Mipep, Mitochondrial intermediate peptidase in Rattus norvegicus

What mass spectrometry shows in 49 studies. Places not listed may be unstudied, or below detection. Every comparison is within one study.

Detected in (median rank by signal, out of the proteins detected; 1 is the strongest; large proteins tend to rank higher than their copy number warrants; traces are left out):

glomerulus; #1300 of 6200 (1 study)
kidney tubules; #1400 of 5900 (1 study)
heart; #1200 of 4300 (8 studies, middle half 1100 to 1600)
right ventricle; #1400 of 5300 (1 study)
left ventricle; #1400 of 5400 (1 study)
heart ventricle; #910 of 2100 (1 study)
right atrium; #1500 of 5700 (1 study)
left atrium; #1500 of 5600 (1 study)
kidney; #1700 of 5100 (5 studies, 1000 to 2400)
skeletal muscle; #990 of 1700 (1 study)
bone marrow mesenchymal stromal cells; #2100 of 7300 (1 study)
atrial cardiomyocytes; #1700 of 4400 (1 study)
spermatocytes; #1700 of 4300 (1 study)
heart left ventricle; #1500 of 3300 (4 studies, 1100 to 1900)
cardiomyocytes; #1700 of 4200 (2 studies, 1200 to 2200)
lateral septum; #1700 of 3800 (1 study)
spleen; #1400 of 2600 (1 study)
Sertoli cells; #1800 of 4400 (1 study)
spermatids; #1800 of 4200 (1 study)
spinal cord; #2500 of 6200 (3 studies, 2000 to 3700)
cardiac fibroblasts; #1700 of 2800 (1 study)
oligodendrocyte precursor cells; #1900 of 3400 (1 study)
neurointermediate lobe of pituitary; #3000 of 7400 (2 studies, 2800 to 3100)
liver; #2100 of 3600 (8 studies, middle half 1900 to 2400)
cultured neuronal cells; #2900 of 6300 (1 study)
frontal cortex; #3000 of 6700 (1 study)
NR8383 cells; #2900 of 6000 (1 study)
testis; #2500 of 4200 (2 studies, 1200 to 3800)
R28 cells; #2500 of 4200 (1 study)
heart primordium; #3300 of 7200 (1 study)
prostate; #2400 of 3900 (1 study)
primitive heart tube; #3300 of 7100 (1 study)
cortical neurons; #2800 of 4700 (1 study)
brain; #3200 of 5500 (2 studies, 1300 to 5000)
nucleus accumbens; #3400 of 5900 (2 studies, 2900 to 3800)
hippocampus; #4400 of 8500 (2 studies, 4000 to 4800)
INS-1E cells; #5700 of 10000 (1 study)

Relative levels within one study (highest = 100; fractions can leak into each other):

heart 100, kidney 73, liver 70, skeletal muscle 49, down to spleen 29
kidney 100, skeletal muscle 72, testis 45, lung 22
fractions of INS-1E cells: membranes 100, whole 42, nucleus 17

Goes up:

7-day myotubes vs undifferentiated myoblasts, in membrane-enriched fraction of rat L6 myoblast cell line differentiated into myotubes: 1.5x (n=3)

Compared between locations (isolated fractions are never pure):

membrane fraction vs total lysate, in Rattus norvegicus INS-1E cells: 1.9x higher (n=3)
kidney vs lung, in Rattus norvegicus: 3.3x higher (n=8, technical repeats)
lung vs kidney, in Rattus norvegicus: 4.2x lower (n=4)
testis vs kidney, in Rattus norvegicus: 2.1x lower (n=4)